Title: Rbpj, Recombining binding protein suppressor of hairless in Mus musculus

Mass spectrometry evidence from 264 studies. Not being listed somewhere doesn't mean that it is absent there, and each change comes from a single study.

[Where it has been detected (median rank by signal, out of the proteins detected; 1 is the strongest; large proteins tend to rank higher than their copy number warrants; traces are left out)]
N9 microglia — #300 of 6300 (1 study)
Th2 cells — #470 of 7200 (2 studies, 340 to 600)
ML-1 cells — #770 of 7000 (1 study)
MH22a cells — #740 of 6300 (1 study)
lymph node T cells — #790 of 7000 (1 study)
gastruloids — #680 of 5000 (1 study)
cytotoxic T cells — #960 of 6600 (5 studies, 890 to 1700)
RAW264.7 cells — #850 of 5100 (4 studies, 350 to 1100)
spinal cord macrophages — #1100 of 8400 (1 study)
LLC cells — #940 of 5500 (1 study)
BMA3.1A7 cells — #960 of 5500 (1 study)
MutuDC cells — #1100 of 6400 (1 study)
J774A.1 cells — #1000 of 5900 (1 study)
kidney medullary cells — #930 of 4200 (1 study)
lung adenocarcinoma cells — #1100 of 5500 (1 study)
mammary xenograft tumor (Homo sapiens with Mus musculus) — #1400 of 8100 (1 study)
T-cell blasts — #1000 of 4100 (1 study)
embryonic stem cells — #1100 of 4900 (26 studies, middle half 900 to 1500)
primary myoblasts — #1300 of 6000 (1 study)
NSC-34 cells — #1300 of 6300 (1 study)
CT26 cells — #790 of 2100 (1 study)
activated T cells — #830 of 2300 (1 study)
Th17 cells — #1200 of 4600 (2 studies, 740 to 1600)
CGR8 cells — #1400 of 6000 (1 study)
dorsal root ganglion macrophages — #760 of 1900 (1 study)
bone marrow-derived macrophages — #1300 of 5600 (10 studies, middle half 1100 to 1700)
IMG microglial cells — #1600 of 7700 (2 studies, 1300 to 1900)
pluripotent stem cells — #1500 of 7000 (1 study)
macrophages — #1400 of 5500 (2 studies, 1000 to 1900)
blood myeloid cells — #1500 of 6000 (1 study)
RAW264.7 cells (Mus musculus with Streptococcus suis) — #1000 of 2800 (1 study)
CD8+ T cells — #1600 of 6600 (13 studies, middle half 1300 to 1800)
natural killer cells — #1400 of 4600 (1 study)
muscle satellite cells — #1100 of 2700 (1 study)
bone marrow-derived dendritic cells — #1200 of 3200 (1 study)
muscle stem cells — #1700 of 5900 (2 studies, 810 to 2500)
preosteoclasts — #1600 of 5600 (1 study)
tenocytes — #1800 of 6200 (1 study)
somites — #1900 of 7500 (1 study)
lung fibroblasts — #1900 of 7100 (1 study)
naive CD4+ T cells — #1500 of 4500 (1 study)
immortalized bone marrow-derived macrophages — #1500 of 4400 (5 studies, 730 to 2600)
peritoneal macrophages — #1900 of 6800 (1 study)
head — #1800 of 5800 (1 study)
hematopoietic progenitor cells — #1900 of 6600 (1 study)
bone marrow inflammatory monocytes — #1900 of 6700 (1 study)
induced regulatory T cells — #1400 of 3800 (1 study)
anterior presomitic mesoderm — #2100 of 7500 (1 study)
γδT17 cells — #1900 of 6100 (1 study)
retinal progenitor cells — #1700 of 4700 (1 study)
CLU177 cells — #1600 of 4100 (1 study)
posterior presomitic mesoderm — #2200 of 7400 (1 study)
immortalized macrophages — #1500 of 3400 (2 studies, 1100 to 1900)
BV-2 cells — #2000 of 6100 (4 studies, 1400 to 2300)
mIMCD-3 cells — #1900 of 5100 (2 studies, 1700 to 2000)
blood progenitor cells — #2400 of 8300 (1 study)
cortical astrocytes — #2200 of 6500 (1 study)
activated splenocytes — #1900 of 5000 (1 study)
peritoneal mast cells — #1900 of 4700 (1 study)
CD4+ T cells — #2300 of 7100 (7 studies, 840 to 3400)
C2C12 myoblasts — #1100 of 1700 (1 study)
tail tendon — #1300 of 2300 (1 study)
activated CD4+ T cells — #1900 of 4600 (2 studies, 1800 to 2000)
embryo — #2100 of 5700 (1 study)
Hoxb8-FL cells — #1500 of 2600 (1 study)
spermatocytes — #2400 of 7000 (1 study)
embryonic fibroblasts — #2300 of 6400 (18 studies, middle half 2000 to 2700)
B cells — #2500 of 6800 (2 studies, 1200 to 3700)
cardiac outflow tract — #2400 of 6200 (1 study)
TtT/GF cells — #1400 of 2000 (1 study)
T cells — #2400 of 6100 (3 studies, 950 to 3000)
C2C12 cells — #2400 of 6100 (2 studies, 2400 to 2500)
Hepa 1-6 cells — #2500 of 6100 (2 studies, 2200 to 2700)
E0771 cells — #2500 of 6000 (1 study)
blastocyst — #2300 of 5100 (2 studies, 2200 to 2300)
activated B cells — #2800 of 7800 (2 studies, 2100 to 3500)
neocortex — #2300 of 5100 (1 study)
peritoneal exudate cells — #2200 of 4700 (1 study)
fibroblasts — #2600 of 6400 (2 studies, 1900 to 3300)
Ba/F3 cells — #2300 of 4900 (3 studies, 1400 to 2600)
pre-B cells — #1800 of 3100 (1 study)
GT1-7 cells — #2100 of 4200 (1 study)
hepatoma cells — #3100 of 8600 (1 study)
KP-1 cells — #2000 of 3600 (1 study)
embryo head — #2900 of 7400 (1 study)
neuroblastoma tumor — #3100 of 8200 (2 studies, 2000 to 4100)
bone marrow monocytes — #2200 of 4100 (1 study)
preCFU-E bone marrow progenitors — #2300 of 4400 (1 study)
NIH-3T3 cells — #2400 of 4900 (7 studies, 600 to 3400)
Hoxb8-derived macrophages — #2300 of 4300 (1 study)
embryonic cerebral cortex — #2800 of 6200 (2 studies, 2600 to 2900)
preMegE bone marrow progenitors — #2300 of 4200 (1 study)
spermatogonia — #2800 of 5900 (2 studies, 2200 to 3300)
cultured microglia — #3100 of 7000 (1 study)
glomeruli — #3600 of 9700 (1 study)
small cell lung cancer cells — #2800 of 5700 (1 study)
Hoxb8 progenitor cells — #2600 of 4800 (1 study)
pancreatic cancer cells — #3100 of 7100 (1 study)
AML cells — #2800 of 5600 (1 study)
lung neutrophils — #2500 of 4200 (1 study)
LM3 cells — #2900 of 5800 (1 study)
marginal zone B cells — #2700 of 4900 (1 study)
splenic marginal zone B cells — #2700 of 4900 (1 study)
MEF cells — #2800 of 5100 (1 study)
kidney glomerulus — #3600 of 8800 (1 study)
pancreatic cancer organoids — #2800 of 5100 (1 study)
microglia — #3100 of 6300 (7 studies, 810 to 4000)
neural stem cells — #2500 of 4000 (3 studies, 1900 to 2800)
B16-F10 cells — #3500 of 7400 (1 study)
cancer-associated fibroblasts — #3100 of 5500 (1 study)
splenic red pulp macrophages — #3300 of 6400 (1 study)
podocytes — #3600 of 7400 (1 study)
thoracic aorta — #3800 of 7900 (1 study)
ovary — #3800 of 7900 (1 study)
spinal cord neural stem cells — #3200 of 5400 (1 study)
aorta — #3100 of 4800 (1 study)
bone marrow pro/pre-B cells — #2900 of 4200 (1 study)
epididymal white adipose tissue — #3200 of 4800 (1 study)
naive CD8+ T cells — #3200 of 4700 (2 studies, 2800 to 3500)
testis — #4600 of 9600 (2 studies, 3900 to 5300)
brain — #4900 of 11000 (1 study)
thymus — #4300 of 7900 (2 studies, 3900 to 4600)
visceral adipose tissue — #4600 of 8700 (1 study)
spleen — #4400 of 8100 (5 studies, 3700 to 5800)
cardiomyocytes — #3700 of 5500 (1 study)
subcutaneous adipose tissue — #4800 of 8700 (1 study)
retina — #4700 of 7700 (1 study)
subcutaneous white adipose tissue — #4600 of 7100 (2 studies, 4200 to 4900)
bone marrow — #4800 of 7600 (2 studies, 4300 to 5400)
kidney — #5400 of 9400 (2 studies, 5200 to 5600)
pancreatic islets — #5300 of 8500 (2 studies, 5000 to 5600)
liver — #5900 of 11000 (1 study)
forebrain — #5000 of 7600 (1 study)
lung — #5300 of 8400 (3 studies, 4400 to 6000)
gonadal white adipocytes — #5100 of 7600 (1 study)
spinal cord stem cell cultures — #5100 of 7700 (1 study)
brown adipose tissue — #5300 of 7900 (1 study)
skeletal muscle — #5100 of 7500 (2 studies, 4400 to 5900)
colon — #5700 of 8800 (3 studies, 3200 to 6900)

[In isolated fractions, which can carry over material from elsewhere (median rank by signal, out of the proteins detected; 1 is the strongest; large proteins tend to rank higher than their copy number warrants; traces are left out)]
embryonic stem cells, nuclear extract — #170 of 3200 (2 studies, 130 to 220)
embryonic stem cells, chromatin — #290 of 3500 (5 studies, 240 to 430)
brain microvessels, microvascular fragments — #580 of 9100 (1 study)
early differentiated embryonic stem cells, chromatin — #410 of 4200 (1 study)
embryonic stem cells, nucleus — #770 of 5400 (2 studies, 740 to 790)
induced regulatory T cells, cell surface — #590 of 2400 (1 study)
embryonic fibroblasts, chromatin gradient fraction 4 — #540 of 1900 (1 study)
epiblast stem cells, chromatin — #800 of 4000 (1 study)
J774 macrophages, light membranes — #770 of 3100 (1 study)
stem cells, chromatin — #1300 of 4300 (1 study)
pluripotent stem cells, chromatin — #1400 of 5600 (1 study)
bone marrow, membranes — #2200 of 8500 (1 study)

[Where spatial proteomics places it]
nucleus — RAW264.7 cells

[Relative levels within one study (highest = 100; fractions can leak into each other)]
blastocyst 100, morula 26, 8-cell embryo 19, 4-cell embryo 11
microglia 100, BV-2 cells 84, cultured microglia 44
brain 100, kidney 66, liver 58
paw skin 100, dorsal root ganglion 20, sciatic nerve 13
fractions of neural stem cells: nucleus 100, cytosol 19, whole 19

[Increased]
LPS + IL-4 stimulation vs naive, in primary B cells from mouse lymph nodes, activated in culture: 1.8x (n=3)
activated vs naive, in primary B cells from mouse lymph nodes: 2.7x (n=3)
anti-CD40 + IL-4 (40 h) vs naive, in B cells purified from lymph nodes of adult C57BL/6 mice: 2.9x (n=3)
anti-IgM (40 h) vs naive, in B cells purified from lymph nodes of adult C57BL/6 mice: 2.5x (n=3)
anti-IgM + anti-CD40 (40 h) vs naive, in B cells purified from lymph nodes of adult C57BL/6 mice: 2.2x (n=3)
anti-IgM + anti-CD40 + IL-4 (40 h) vs naive, in B cells purified from lymph nodes of adult C57BL/6 mice: 5.7x (n=3)
anti-IgM + IL-4 (40 h) vs naive, in B cells purified from lymph nodes of adult C57BL/6 mice: 5.4x (n=3)
blastocyst vs full-grown oocyte, in blastocysts from C57BL/6J female x PWK/PhJ male mice, cultured in vitro from 8-cell embryos vs full-grown oocytes of C57BL/6J female mice: quantified only in Blastocyst (n=2)
CD3/CD28 activation for 24 h vs non-stimulated, empty vector, in primary CD4+ T cells from mice transduced with an empty vector: 1.9x (n=4)
CD3/CD28 activation for 48 h vs non-stimulated, empty vector, in primary CD4+ T cells from mice transduced with an empty vector: 2x (n=4)
CpG ODN 1668 vs vehicle control, in CD8+ T cells from mouse spleen expanded ex vivo: 2.8x (n=5)
CD3/CD28 stimulation for 48 h vs not stimulated, Foxk1 knockout, in CD8+ T cells from wild-type mice: 2.9x (n=4)
ZNG1 mutant vs wild type, both with Beng50, in cultured mouse cells with mutant ZNG1 vs cultured mouse cells with wild-type ZNG1: 2.2x (n=4)
24 h of epiblast-like cell induction vs untreated, in mouse embryonic stem cells (E14TG2a) differentiated towards epiblast-like cells: 2.9x (n=4)
serum/LIF steady state vs 2iL ground state, in mouse E14Tg2a embryonic stem cells: 2.3x (n=3)
epiblast-like stem cells (72 h) vs 2iL ground state, in mouse E14Tg2a embryonic stem cells: 1.9x (n=3)
2iL to serum/LIF for 1 day vs 2iL, in mouse E14Tg2a embryonic stem cells: 3.9x (n=3)
2iL to serum/LIF for 3 days vs 2iL, in mouse E14Tg2a embryonic stem cells: 2.1x (n=3); this study has 3 more such comparisons
LPS (24 h) vs untreated, in wild type cells, in immortalized adult-derived mouse microglial (IMG) cells: 1.6x (n=3)
LPS (24 h) vs untreated, in Kdm5b knockout cells, in immortalized adult-derived mouse microglial (IMG) cells: 1.9x (n=3)
IgE and IL-33 vs untreated, in cultured primary mouse mast cells: 2.4x (n=4)
IL-4 and IL-33 vs untreated, in cultured primary mouse mast cells: 1.9x (n=4)
IgE, IL-4 and IL-33 vs untreated, in cultured primary mouse mast cells: 2x (n=4)
osmotic stress (sucrose 450 mosm/L, 24 h) vs control medium, both mock transfected, in mouse embryonic fibroblast (MEF) cells: 2.6x (n=5)
osmotic stress (sucrose 450 mosm/L, 24 h) vs control medium, both Bpgm knockdown, in mouse embryonic fibroblast (MEF) cells: 2.9x (n=5)
CpG vs mock, in MutuDC dendritic cell line from mouse: 1.8x (n=3)
24 h activation with anti-CD3/CD28 vs resting, young mice, in naive CD4+ T cells purified from spleens of mice: 3.2x (n=3)
Mettl9 knockout vs wild type, in neural stem cells differentiated in culture from mouse E14 embryonic stem cells: 2.2x (n=3)
valinomycin vs vehicle, in mouse NIH-3T3 fibroblasts: 2x (n=3)
Erk1 R84H vs wild-type Erk1, day 1, in NIH3T3 mouse fibroblast stable clones expressing human Erk1: 1.8x (n=3)
Erk1 R84S vs wild-type Erk1, day 3, in NIH3T3 mouse fibroblast stable clones expressing human Erk1: 2.1x (n=3)
Erk1 R84H vs wild-type Erk1, day 3, in NIH3T3 mouse fibroblast stable clones expressing human Erk1: 1.7x (n=3)
cerulein-induced acute pancreatitis vs sham, in pancreas of mice: 1.5x (n=6)
Pkp2 conditional knockout vs control, in right ventricle of mice: 1.8x (n=5)

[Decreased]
trametinib plus nintedanib (3 days) vs untreated, in secreted proteins in concentrated culture supernatant of mouse 9091 pancreatic cancer cells: 2.6x (n=3)
trametinib plus nintedanib (7 days) vs untreated, in secreted proteins in concentrated culture supernatant of mouse 9091 pancreatic cancer cells: 1.9x (n=3)
TLR9 ligand added vs none, in wild-type B cells stimulated with anti-IgM and anti-CD40, in splenic CD23+ B cells from mice, purified and stimulated in vitro: 3.1x (n=4)
TLR9 ligand added vs none, in Rock1 knockout B cells stimulated with anti-IgM and anti-CD40, in splenic CD23+ B cells from mice, purified and stimulated in vitro: 3.8x (n=4)
Ybx1 shRNA knockdown vs non-targeting shRNA, in mouse Ba/F3 pro-B cells expressing JAK2 V617F: 1.7x (n=4)
PD184352 (2 uM) vs no inhibitor, both GP33-stimulated for 24 h, in CD8 T cells sorted from lymph nodes of P14 TCR-transgenic mice after in vitro peptide stimulation: 3.7x (n=3)
day 3 vs day 0 of reprogramming, wild-type, in mouse embryonic fibroblasts and early iPSC colonies during reprogramming with Yamanaka factors: 2.2x (n=3)
day 3 vs day 0 of reprogramming, CYLD-deficient, in mouse embryonic fibroblasts and early iPSC colonies during reprogramming with Yamanaka factors: 1.7x (n=3)
Lonp1 siRNA knockdown (48 h) vs non-targeting siRNA, in immortalized mouse embryonic fibroblasts: quantified only in control (n=3)
Clpp knockout plus Lonp1 knockdown vs control, in immortalized mouse embryonic fibroblasts: quantified only in control (n=3)
Lonp1 siRNA knockdown vs non-targeting siRNA, both in Clpp knockout cells, in immortalized mouse embryonic fibroblasts: quantified only in CLPP KO (n=3)
2i + LIF medium vs serum + LIF medium, in 46C mouse embryonic stem cells: 1.6x (n=2)
48 h vs 0 h, in mouse embryonic stem cell-derived gastruloids: 1.7x (n=3)
72 h vs 0 h, in mouse embryonic stem cell-derived gastruloids: 3.1x (n=3)
96 h vs 0 h, in mouse embryonic stem cell-derived gastruloids: 3.4x (n=3)
120 h vs 0 h, in mouse embryonic stem cell-derived gastruloids: 2.7x (n=3)
day 4 neutrophils vs day 0 progenitors, control cells, in neutrophils differentiated from mouse Hoxb8 cells for 4 days vs mouse Hoxb8 cell-derived progenitors, before differentiation: 1.7x (n=3)
LPS (24 h) vs untreated, in MARCKS knockout cells, in immortalized mouse macrophages with CRISPR MARCKS knockout: 1.6x (n=3)
4 weeks vs 1 week of age, in kidney of C57BL/6J mice: 2.3x (n=10)
ethanol vs untreated, in wild-type cells, in mouse kidney medullary (KM) cells: 1.8x (n=3)
ethanol vs untreated, in Bbs4 knockout cells, in mouse kidney medullary (KM) cells: 2.5x (n=3)
poly(I:C) (10 µg/ml, 24 h) vs untrained, in macrophages differentiated in culture from mouse Hoxb8 progenitors with M-CSF: 1.5x (n=4)
day 21 vs day 7 of osteogenic differentiation, in matrix vesicles isolated from extracellular matrix of MC3T3-E1 mouse osteoblast cultures: 1.4x (n=3)
tirapazamine-resistant subline (kept in 5 µM tirapazamine) vs parental line, in mouse MH22a hepatoma cells: 1.3x (n=3)
E15.5 vs E14, in neocortex lysate of CD-1 mice: 1.6x (n=3)
P0 vs E17, in neocortex lysate of CD-1 mice: 2.4x (n=3)
early pachytene vs zygotene spermatocytes, in sorted male germ cells from mouse testis: 1.6x (n=3)
early diplotene vs late pachytene spermatocytes, in sorted male germ cells from mouse testis: 1.6x (n=3)

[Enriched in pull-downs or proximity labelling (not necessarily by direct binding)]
Cxcl2 κB DNA pull-down vs mutant DNA pull-down, extract from LPS-treated cells, in promoter DNA pull-downs from nuclear extracts of mouse bone marrow-derived macrophages: 19x (n=2)
CBX1 reader-BASU pull-down vs nuclear BASU alone, in streptavidin pull-downs of nuclear lysates from mouse embryonic stem cells expressing BASU-tagged constructs: 2.4x (n=4)
CBX7-TAF3 dual reader-BASU pull-down vs nuclear BASU alone, in streptavidin pull-downs of nuclear lysates from mouse embryonic stem cells expressing BASU-tagged constructs: 2x (n=4)
MBD1 MBD reader-BASU pull-down vs nuclear BASU alone, in streptavidin pull-downs of nuclear lysates from mouse embryonic stem cells expressing BASU-tagged constructs: 2.1x (n=4)
BirA*-LSD1 pull-down vs BirA*-NLS, retinoic acid for 66 h, in streptavidin pull-downs from mouse embryonic stem cells stably expressing BirA* fusion proteins: 2.2x (n=4)
wild-type Morc3-3xFLAG rescue pull-down vs untagged control pull-down, in anti-FLAG pull-downs from crosslinked chromatin of mouse embryonic stem cells: quantified only in Morc3 wt rescue (n=3)
TET1 pull-down from wild-type cells vs Tet1 knockout cells, in anti-TET1 ChIP-MS pull-downs from mouse embryonic stem cells grown in serum plus LIF: 6.9x (n=3)
anti-ESRRB IP vs control antibody IP, asynchronous cells, in control-antibody and anti-ESRRB chromatin immunoprecipitates from crosslinked mouse E14 embryonic stem cells: 50x (n=3)
biotin-labelled p300 proximity pull-down vs no-biotin control, in streptavidin pull-downs from mouse embryonic stem cells expressing a p300 proximity-labelling fusion: 2.9x (n=6)
biotin-MBD2a pull-down vs control pull-down, in streptavidin pull-downs from nuclear extracts of mouse embryonic stem cells: quantified only in MBD2a bait (n=3)
KLF5 antibody pull-down vs IgG control, in anti-KLF5 and control IgG immunoprecipitations from mouse E14 embryonic stem cells: 4.3x (n=3)
biotin-labelled p300 proximity pull-down vs no-biotin control, in streptavidin pull-downs from mouse gastruloids expressing a p300 proximity-labelling fusion: 6.6x (n=3)
BMAL1 pull-down vs IgG control, ZT7, in chromatin immunoprecipitates from formaldehyde-crosslinked lung of C57BL/6N mice: quantified only in BMAL1 ZT7 (n=3)
CLOCK pull-down vs IgG control, ZT7, in chromatin immunoprecipitates from formaldehyde-crosslinked lung of C57BL/6N mice: quantified only in CLOCK ZT7 (n=3)
double-stranded ISD vs single-stranded ISD DNA, in nucleic acid affinity pull-downs from lysates of mouse RAW 264.7 macrophages: 54x (n=4)

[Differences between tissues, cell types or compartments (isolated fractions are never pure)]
nuclear extract vs cytosolic fraction, in fractions of E14 mouse embryonic stem cells: 22x higher (n=2)
BFP-positive vs reporter-negative cells, in FACS-sorted cells from mouse embryonic stem cell-derived gastruloids: 2.9x higher (n=3)
kidney vs brain, in Mus musculus: 1.5x lower (n=2)
liver vs brain, in Mus musculus: 1.8x lower (n=2)
nucleus vs whole cell input, in mouse neural stem cells: 5.3x higher (n=4)
nucleus vs cytosol, in mouse neural stem cells: 5.1x higher (n=4)
TIS vs parental cell lysate, in Mus musculus T-cell blasts: 2.6x lower (n=3)
exosomes vs parental cell lysate, in Mus musculus T-cell blasts: 2.4x lower (n=3)

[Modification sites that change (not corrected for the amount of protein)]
S8 phosphorylation (P31266): Ybx1 shRNA knockdown vs non-targeting shRNA, in mouse Ba/F3 pro-B cells expressing JAK2 V617F: 1.8x lower (n=4)
S8 phosphorylation (P31266): 72 h of epiblast-like cell induction vs untreated, in mouse embryonic stem cells (E14TG2a) differentiated towards epiblast-like cells: quantified only in 0 min (n=4)